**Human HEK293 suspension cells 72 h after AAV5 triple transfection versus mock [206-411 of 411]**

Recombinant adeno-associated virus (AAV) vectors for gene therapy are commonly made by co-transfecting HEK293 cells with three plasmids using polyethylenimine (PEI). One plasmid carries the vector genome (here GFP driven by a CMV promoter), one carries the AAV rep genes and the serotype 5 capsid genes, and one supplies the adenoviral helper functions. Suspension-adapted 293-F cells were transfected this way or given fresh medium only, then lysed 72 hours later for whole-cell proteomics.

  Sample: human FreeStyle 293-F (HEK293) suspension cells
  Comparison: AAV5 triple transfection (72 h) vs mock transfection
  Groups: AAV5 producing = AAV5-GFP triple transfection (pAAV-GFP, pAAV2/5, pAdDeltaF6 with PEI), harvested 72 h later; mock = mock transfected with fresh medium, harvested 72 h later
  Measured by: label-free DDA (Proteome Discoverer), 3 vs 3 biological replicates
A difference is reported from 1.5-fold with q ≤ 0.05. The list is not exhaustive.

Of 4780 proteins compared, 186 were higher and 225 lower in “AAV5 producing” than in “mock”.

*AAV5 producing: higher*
  APOE – Apolipoprotein E [1.8×, 3/3 agree, q=0.008]
  H2BC21 – Histone H2B type 2-E [1.8×, 3/3 agree, q=0.01]
  CSNK1A1 – Casein kinase I isoform alpha [1.8×, 3/3 agree, q=0.006]
  EXOSC1 – Exosome complex component CSL4 [1.8×, 3/3 agree, q=0.005]
  HMCN1 – Hemicentin-1 [1.7×, 3/3 agree, q=0.03]
  RPP38 – Ribonuclease P protein subunit p38 [1.7×, 3/3 agree, q=0.007]
  RGS10 – Regulator of G-protein signaling 10 [1.7×, 3/3 agree, q=0.02]
  GOSR1 – Golgi SNAP receptor complex member 1 [1.7×, 3/3 agree, q=0.005]
  TRNAU1AP – tRNA selenocysteine 1-associated protein 1 [1.7×, 3/3 agree, q=0.03]
  CCDC97 – Coiled-coil domain-containing protein 97 [1.7×, 3/3 agree, q=0.01]
  LZIC – Protein LZIC [1.7×, 3/3 agree, q=0.006]
  MED15 – Mediator of RNA polymerase II transcription subunit 15 [1.7×, 3/3 agree, q=0.04]
  SZRD1 – SUZ RNA-binding domain-containing [1.7×, 3/3 agree, q=0.005]
  TYMS – Thymidylate synthase [1.7×, 3/3 agree, q=0.03]
  RTN4IP1 – NAD(P)H oxidoreductase RTN4IP1, mitochondrial [1.7×, 3/3 agree, q=0.02]
  COA7 – Cytochrome c oxidase assembly factor 7 [1.7×, 3/3 agree, q=0.04]
  ZCRB1 – Zinc finger CCHC-type and RNA-binding motif-containing protein 1 [1.7×, 3/3 agree, q=0.03]
  CHORDC1 – Cysteine and histidine-rich domain-containing protein 1 [1.7×, 3/3 agree, q=0.02]
  C5orf22 – UPF0489 protein C5orf22 [1.7×, 3/3 agree, q=0.02]
  RBM7 – RNA binding motif protein 7, isoform CRA_c [1.7×, 3/3 agree, q=0.04]
  RPL30 – 60S ribosomal protein L30 [1.7×, 3/3 agree, q=0.003]
  POLR2I – DNA-directed RNA polymerase II subunit RPB9 [1.7×, 3/3 agree, q=0.03]
  MT-ND5 – NADH-ubiquinone oxidoreductase chain 5 [1.7×, 3/3 agree, q=0.04]
  ENY2 – Transcription and mRNA export factor ENY2 [1.7×, 3/3 agree, q=0.003]
  SIN3A – Paired amphipathic helix protein Sin3a [1.7×, 3/3 agree, q=0.02]
  FUBP1 – Far upstream element-binding protein 1 [1.7×, 3/3 agree, q=0.001]
  HDHD3 – Haloacid dehalogenase-like hydrolase domain-containing protein 3 [1.7×, 3/3 agree, q=0.03]
  RPL39 – Large ribosomal subunit protein eL39 [1.7×, 3/3 agree, q=0.004]
  ZWILCH – Protein zwilch homolog [1.7×, 3/3 agree, q=0.04]
  SYNJ2BP-COX16 – Cytochrome c oxidase assembly protein COX16 homolog, mitochondrial [1.7×, 3/3 agree, q=0.008]
  USP22 – Ubiquitin carboxyl-terminal hydrolase 22 [1.6×, 3/3 agree, q=0.03]
  NOSIP – Nitric oxide synthase-interacting protein [1.6×, 3/3 agree, q=0.005]
  HDGF – Hepatoma-derived growth factor [1.6×, 3/3 agree, q=0.001]
  GAR1 – H/ACA ribonucleoprotein complex subunit 1 [1.6×, 3/3 agree, q=0.02]
  PPP1R10 – Serine/threonine-protein phosphatase 1 regulatory subunit 10 [1.6×, 3/3 agree, q=0.006]
  SPECC1 – Cytospin-B [1.6×, 3/3 agree, q=0.02]
  CEP97 – Centrosomal protein of 97 kDa [1.6×, 3/3 agree, q=0.02]
  MRPS31 – Small ribosomal subunit protein mS31 [1.6×, 3/3 agree, q=0.005]
  SUGP1 – SURP and G-patch domain-containing protein 1 [1.6×, 3/3 agree, q=0.03]
  SF3B5 – Splicing factor 3B subunit 5 [1.6×, 3/3 agree, q=0.002]
  EIF4H – Eukaryotic translation initiation factor 4H [1.6×, 3/3 agree, q=0.002]
  RBM22 – Pre-mRNA-splicing factor RBM22 [1.6×, 3/3 agree, q=0.02]
  PFDN6 – Prefoldin subunit 6 [1.6×, 3/3 agree, q=0.02]
  MORF4L1 – Mortality factor 4-like protein 1 [1.6×, 3/3 agree, q=0.02]
  H2AC20 – Histone H2A type 2-C [1.6×, 3/3 agree, q=0.04]
  FBL – rRNA 2'-O-methyltransferase fibrillarin [1.6×, 3/3 agree, q=0.004]
  BTF3 – Transcription factor BTF3 [1.6×, 3/3 agree, q=0.005]
  SFPQ – Splicing factor, proline- and glutamine-rich [1.6×, 3/3 agree, q=0.003]
  CMC1 – COX assembly mitochondrial protein homolog [1.6×, 3/3 agree, q=0.03]
  DDX39A – ATP-dependent RNA helicase DDX39A [1.6×, 3/3 agree, q=0.003]
  HAX1 – HCLS1-associated protein X-1 [1.6×, 3/3 agree, q=0.007]
  LTV1 – Protein LTV1 homolog [1.6×, 3/3 agree, q=0.03]
  PPHLN1 – Periphilin-1 [1.6×, 3/3 agree, q=0.03]
  MCCC1 – Methylcrotonoyl-CoA carboxylase subunit alpha, mitochondrial [1.6×, 3/3 agree, q=0.02]
  GTF2F2 – General transcription factor IIF subunit 2 [1.6×, 3/3 agree, q=0.02]
  PPP6R1 – Serine/threonine-protein phosphatase 6 regulatory subunit 1 [1.6×, 3/3 agree, q=0.01]
  EFHD2 – EF-hand domain-containing protein D2 [1.6×, 3/3 agree, q=0.03]
  SRSF11 – Serine/arginine-rich-splicing factor 11 [1.6×, 3/3 agree, q=0.005]
  ZWINT – Outer kinetochore KNL1 complex subunit ZWINT [1.6×, 3/3 agree, q=0.04]
  ACSL4 – Long-chain-fatty-acid--CoA ligase 4 [1.6×, 3/3 agree, q=0.003]
  NHP2 – Ribonucloprotein [1.6×, 3/3 agree, q=0.02]
  ABCB10 – ATP-binding cassette sub-family B member 10, mitochondrial [1.6×, 3/3 agree, q=0.01]
  NCAPG2 – Condensin-2 complex subunit G2 [1.6×, 3/3 agree, q=0.02]
  TMEM126A – Transmembrane protein 126A [1.6×, 3/3 agree, q=0.008]
  NUB1 – NEDD8 ultimate buster 1 [1.6×, 3/3 agree, q=0.02]
  GINS2 – DNA replication complex GINS protein PSF2 [1.6×, 3/3 agree, q=0.01]
  COMMD9 – COMM domain-containing protein 9 [1.5×, 3/3 agree, q=0.005]
  GOT1 – Aspartate aminotransferase, cytoplasmic [1.5×, 3/3 agree, q=0.003]
  PSMD9 – 26S proteasome non-ATPase regulatory subunit 9 [1.5×, 3/3 agree, q=0.003]
  CTSC – Dipeptidyl peptidase 1 [1.5×, 3/3 agree, q=0.01]
  CMBL – Carboxymethylenebutenolidase homolog [1.5×, 3/3 agree, q=0.02]
  MT-CO2 – Cytochrome c oxidase subunit 2 [1.5×, 3/3 agree, q=0.003]
  CASP7 – Caspase-7 [1.5×, 3/3 agree, q=0.04]
  MIF – Macrophage migration inhibitory factor [1.5×, 3/3 agree, q=0.04]
  ATAD3B – ATPase family AAA domain-containing protein 3B [1.5×, 3/3 agree, q=0.006]
  TPM4 – Tropomyosin alpha-4 chain [1.5×, 3/3 agree, q=0.003]
  PCYT1A – Choline-phosphate cytidylyltransferase A [1.5×, 3/3 agree, q=0.03]
  SUPT5H – Transcription elongation factor SPT5 [1.5×, 3/3 agree, q=0.009]
  MRPS7 – Small ribosomal subunit protein uS7m [1.5×, 3/3 agree, q=0.01]
  KRT18 – Keratin, type I cytoskeletal 18 [1.5×, 3/3 agree, q=0.009]
  PDPK1 – 3-phosphoinositide-dependent protein kinase 1 [1.5×, 3/3 agree, q=0.05]
  THOC5 – THO complex subunit 5 [1.5×, 3/3 agree, q=0.006]
  SMAP – Small acidic protein [1.5×, 3/3 agree, q=0.02]
  ZNF428 – Zinc finger protein 428 [1.5×, 3/3 agree, q=0.03]

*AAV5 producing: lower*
  NMNAT1 – Nicotinamide/nicotinic acid mononucleotide adenylyltransferase 1 [2×, 3/3 agree, q=0.04]
  CNNM3 – Metal transporter CNNM3 [2×, 3/3 agree, q=0.05]
  LDLR – Low-density lipoprotein receptor [2×, 3/3 agree, q=0.01]
  HSD17B8 – (3R)-3-hydroxyacyl-CoA dehydrogenase [1.9×, 3/3 agree, q=0.02]
  NR2C2AP – Nuclear receptor 2C2-associated protein [1.9×, 3/3 agree, q=0.01]
  RHOB – Rho-related GTP-binding protein RhoB [1.9×, 3/3 agree, q=0.02]
  NME3 – Nucleoside diphosphate kinase 3 [1.9×, 3/3 agree, q=0.005]
  BASP1 – Brain acid soluble protein 1 [1.9×, 3/3 agree, q=0.006]
  GAMT – Guanidinoacetate N-methyltransferase [1.9×, 3/3 agree, q=0.03]
  DDB2 – DNA damage-binding protein 2 [1.9×, 3/3 agree, q=0.02]
  PLXDC2 – Plexin domain-containing protein 2 [1.9×, 3/3 agree, q=0.02]
  MYO1E – Unconventional myosin-Ie [1.9×, 3/3 agree, q=0.02]
  SFSWAP – Splicing factor, suppressor of white-apricot homolog [1.9×, 3/3 agree, q=0.02]
  WDR62 – WD repeat-containing protein 62 [1.9×, 3/3 agree, q=0.03]
  DLST – Dihydrolipoyllysine-residue succinyltransferase component of 2-oxoglutarate dehydrogenase complex, mitochondrial [1.9×, 3/3 agree, q=0.02]
  ISYNA1 – Inositol-3-phosphate synthase 1 [1.9×, 3/3 agree, q=0.002]
  PSAP – Prosaposin [1.9×, 3/3 agree, q=0.01]
  GAA – Lysosomal alpha-glucosidase [1.9×, 3/3 agree, q=0.001]
  ABHD11 – Protein ABHD11 [1.9×, 3/3 agree, q=0.02]
  LSM14A – Protein LSM14 homolog A [1.9×, 3/3 agree, q=0.006]
  LAMTOR4 – Late endosomal/lysosomal adaptor and MAPK and MTOR activator 4 [1.9×, 3/3 agree, q=0.04]
  C16orf62 – VPS35 endosomal protein sorting factor-like [1.9×, 3/3 agree, q=0.02]
  NCBP3 – Nuclear cap-binding protein subunit 3 [1.8×, 3/3 agree, q=0.02]
  MRPS21 – Small ribosomal subunit protein bS21m [1.8×, 3/3 agree, q=0.01]
  PXDN – Peroxidasin homolog [1.8×, 3/3 agree, q=0.007]
  SLC25A10 – Mitochondrial dicarboxylate carrier [1.8×, 3/3 agree, q=0.0008]
  BRD2 – Bromodomain-containing protein 2 [1.8×, 3/3 agree, q=0.006]
  VPS52 – Vacuolar protein sorting-associated protein 52 homolog [1.8×, 3/3 agree, q=0.01]
  MAPRE2 – Microtubule-associated protein RP/EB family member 2 [1.8×, 3/3 agree, q=0.03]
  MTIF2 – Translation initiation factor IF-2, mitochondrial [1.8×, 3/3 agree, q=0.04]
  LRATD2 – Protein LRATD2 [1.8×, 3/3 agree, q=0.005]
  PWP2 – Periodic tryptophan protein 2 homolog [1.8×, 3/3 agree, q=0.001]
  TP53BP1 – TP53-binding protein 1 [1.8×, 3/3 agree, q=0.003]
  RPL37A – Large ribosomal subunit protein eL43 [1.8×, 3/3 agree, q=0.03]
  ARPC4 – Actin-related protein 2/3 complex subunit 4 [1.8×, 3/3 agree, q=0.0008]
  SPARC – SPARC [1.8×, 3/3 agree, q=0.03]
  FKBP2 – Peptidyl-prolyl cis-trans isomerase FKBP2 [1.8×, 3/3 agree, q=0.01]
  SULT1A1 – Sulfotransferase 1A1 [1.8×, 3/3 agree, q=0.002]
  DCTN6 – Dynactin subunit 6 [1.8×, 3/3 agree, q=0.01]
  QTRT1 – Queuine tRNA-ribosyltransferase catalytic subunit 1 [1.8×, 3/3 agree, q=0.01]
  HGH1 – Protein HGH1 homolog [1.8×, 3/3 agree, q=0.003]
  UBE4B – Ubiquitin conjugation factor E4 B [1.8×, 3/3 agree, q=0.01]
  CORO1B – Coronin-1B [1.8×, 3/3 agree, q=0.002]
  RAD23A – UV excision repair protein RAD23 homolog A [1.7×, 3/3 agree, q=0.003]
  TAX1BP3 – Tax1-binding protein 3 [1.7×, 3/3 agree, q=0.02]
  IVNS1ABP – Influenza virus NS1A-binding protein [1.7×, 3/3 agree, q=0.04]
  MACROD1 – ADP-ribose glycohydrolase MACROD1 [1.7×, 3/3 agree, q=0.003]
  PFKL – ATP-dependent 6-phosphofructokinase, liver type [1.7×, 3/3 agree, q=0.001]
  LYPLA2 – Acyl-protein thioesterase 2 [1.7×, 3/3 agree, q=0.008]
  PPP3CA – Protein phosphatase 3 catalytic subunit alpha [1.7×, 3/3 agree, q=0.01]
  VCAN – Versican core protein [1.7×, 3/3 agree, q=0.02]
  OPA1 – Dynamin-like GTPase OPA1, mitochondrial [1.7×, 3/3 agree, q=0.003]
  RABL3 – Rab-like protein 3 [1.7×, 3/3 agree, q=0.02]
  PPP6R2 – Serine/threonine-protein phosphatase 6 regulatory subunit 2 [1.7×, 3/3 agree, q=0.03]
  POGZ – Pogo transposable element with ZNF domain [1.7×, 3/3 agree, q=0.01]
  HIBCH – 3-hydroxyisobutyryl-CoA hydrolase, mitochondrial [1.7×, 3/3 agree, q=0.002]
  HCCS – Holocytochrome c-type synthase [1.7×, 3/3 agree, q=0.003]
  SMNDC1 – Survival of motor neuron-related-splicing factor 30 [1.7×, 3/3 agree, q=0.005]
  CBS – Cystathionine beta-synthase-like protein [1.7×, 3/3 agree, q=0.001]
  AASDHPPT – L-aminoadipate-semialdehyde dehydrogenase-phosphopantetheinyl transferase [1.7×, 3/3 agree, q=0.03]
  MPI – Mannose-6-phosphate isomerase [1.7×, 3/3 agree, q=0.005]
  XRN1 – 5'-3' exoribonuclease 1 [1.7×, 3/3 agree, q=0.02]
  SF3A2 – Splicing factor 3A subunit 2 [1.7×, 3/3 agree, q=0.004]
  ACADVL – Very long-chain specific acyl-CoA dehydrogenase, mitochondrial [1.7×, 3/3 agree, q=0.003]
  QSOX2 – Sulfhydryl oxidase 2 [1.7×, 3/3 agree, q=0.008]
  RHOA – Transforming protein RhoA [1.7×, 3/3 agree, q=0.003]
  HDAC2 – Histone deacetylase 2 [1.7×, 3/3 agree, q=0.02]
  ATF7IP – Activating transcription factor 7-interacting protein 1 [1.7×, 3/3 agree, q=0.02]
  POLD3 – DNA polymerase delta subunit 3 [1.6×, 3/3 agree, q=0.006]
  CC2D1B – Coiled-coil and C2 domain-containing protein 1B [1.6×, 3/3 agree, q=0.01]
  MRPL1 – Large ribosomal subunit protein uL1m [1.6×, 3/3 agree, q=0.01]
  ANKRD40 – Ankyrin repeat domain-containing protein 40 [1.6×, 3/3 agree, q=0.007]
  ROCK1 – Rho-associated protein kinase 1 [1.6×, 3/3 agree, q=0.006]
  CLSTN2 – Calsyntenin-2 [1.6×, 3/3 agree, q=0.004]
  WDR70 – WD repeat-containing protein 70 [1.6×, 3/3 agree, q=0.01]
  HOOK3 – Protein Hook homolog 3 [1.6×, 3/3 agree, q=0.01]
  AHCYL1 – S-adenosylhomocysteine hydrolase-like protein 1 [1.6×, 3/3 agree, q=0.02]
  UBXN4 – UBX domain-containing protein 4 [1.6×, 3/3 agree, q=0.003]
  SHMT2 – Serine hydroxymethyltransferase, mitochondrial [1.6×, 3/3 agree, q=0.003]
  UROD – Uroporphyrinogen decarboxylase [1.6×, 3/3 agree, q=0.002]
  ZNF768 – Zinc finger protein 768 [1.6×, 3/3 agree, q=0.03]
  PSMA3 – Proteasome subunit alpha type-3 [1.6×, 3/3 agree, q=0.002]
  EBNA1BP2 – Probable rRNA-processing protein EBP2 [1.6×, 3/3 agree, q=0.003]
  KIF5C – Kinesin heavy chain isoform 5C [1.6×, 3/3 agree, q=0.01]
  CEBPZ – CCAAT/enhancer-binding protein zeta [1.6×, 3/3 agree, q=0.02]
  DNAJC21 – DnaJ homolog subfamily C member 21 [1.6×, 3/3 agree, q=0.04]
  RABEP2 – Rab GTPase-binding effector protein 2 [1.6×, 3/3 agree, q=0.008]
  COL6A2 – Collagen alpha-2(VI) chain [1.6×, 3/3 agree, q=0.04]
  SGPP1 – Sphingosine-1-phosphate phosphatase 1 [1.6×, 3/3 agree, q=0.02]
  VPS25 – Vacuolar protein-sorting-associated protein 25 [1.6×, 3/3 agree, q=0.03]
  FDXR – NADPH:adrenodoxin oxidoreductase, mitochondrial [1.6×, 3/3 agree, q=0.003]
  EMC2 – ER membrane protein complex subunit 2 [1.6×, 3/3 agree, q=0.02]
  ABHD14B – Putative protein-lysine deacylase ABHD14B [1.6×, 3/3 agree, q=0.003]
  GRIPAP1 – GRIP1-associated protein 1 [1.6×, 3/3 agree, q=0.007]
  IAH1 – Isoamyl acetate-hydrolyzing esterase 1 homolog [1.6×, 3/3 agree, q=0.04]
  ADK – Adenosine kinase [1.6×, 3/3 agree, q=0.003]
  FLAD1 – FAD synthase [1.6×, 3/3 agree, q=0.009]
  SLC25A1 – Tricarboxylate transport protein, mitochondrial [1.6×, 3/3 agree, q=0.003]
  TAOK3 – Serine/threonine-protein kinase TAO3 [1.6×, 3/3 agree, q=0.03]
  HARS2 – Histidine--tRNA ligase [1.6×, 3/3 agree, q=0.02]
  REEP5 – Receptor expression-enhancing protein 5 [1.6×, 3/3 agree, q=0.003]
  YIPF3 – Protein YIPF3 [1.6×, 3/3 agree, q=0.01]
  DPM1 – Dolichol-phosphate mannosyltransferase subunit 1 [1.5×, 3/3 agree, q=0.003]
  SLIT2 – Slit homolog 2 protein [1.5×, 3/3 agree, q=0.02]
  WIZ – Protein Wiz [1.5×, 3/3 agree, q=0.04]
  SNX9 – Sorting nexin-9 [1.5×, 3/3 agree, q=0.003]
  ASMTL – Probable bifunctional dTTP/UTP pyrophosphatase/methyltransferase protein [1.5×, 3/3 agree, q=0.003]
  IPO11 – Importin-11 [1.5×, 3/3 agree, q=0.04]
  PCK2 – Phosphoenolpyruvate carboxykinase [GTP], mitochondrial [1.5×, 3/3 agree, q=0.005]
  PYCR3 – Pyrroline-5-carboxylate reductase 3 [1.5×, 3/3 agree, q=0.007]
  RABGAP1 – Rab GTPase-activating protein 1 [1.5×, 3/3 agree, q=0.03]
  TFB1M – Dimethyladenosine transferase 1, mitochondrial [1.5×, 3/3 agree, q=0.004]
  STT3B – Dolichyl-diphosphooligosaccharide--protein glycosyltransferase subunit STT3B [1.5×, 3/3 agree, q=0.01]
  MOGS – Mannosyl-oligosaccharide glucosidase [1.5×, 3/3 agree, q=0.002]
  GMPPA – Mannose-1-phosphate guanylyltransferase regulatory subunit alpha [1.5×, 3/3 agree, q=0.008]
  TOMM20 – Mitochondrial import receptor subunit TOM20 homolog [1.5×, 3/3 agree, q=0.04]
  TMEM214 – Transmembrane protein 214 [1.5×, 3/3 agree, q=0.004]
  TELO2 – Telomere length regulation protein TEL2 homolog [1.5×, 3/3 agree, q=0.01]
  MECR – Enoyl-[acyl-carrier-protein] reductase, mitochondrial [1.5×, 3/3 agree, q=0.005]
  TRAPPC4 – Trafficking protein particle complex subunit [1.5×, 3/3 agree, q=0.005]
  HDDC3 – Guanosine-3',5'-bis(diphosphate) 3'-pyrophosphohydrolase MESH1 [1.5×, 3/3 agree, q=0.007]
  PLD3 – 5'-3' exonuclease PLD3 [1.5×, 3/3 agree, q=0.008]